Iron-sulfur cluster assembly protein SufD (SufD), Plasmodium falciparum

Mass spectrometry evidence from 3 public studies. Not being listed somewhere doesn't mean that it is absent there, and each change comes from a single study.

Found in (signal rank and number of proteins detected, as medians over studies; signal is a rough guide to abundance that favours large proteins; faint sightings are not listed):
- cultured cells [#2500 of 3900 (2 studies, 2300 to 2800)]
- asexual blood stage (Plasmodium falciparum with Homo sapiens) [#3100 of 5900 (1 study)]
- gametocytes [#3000 of 4300 (1 study)]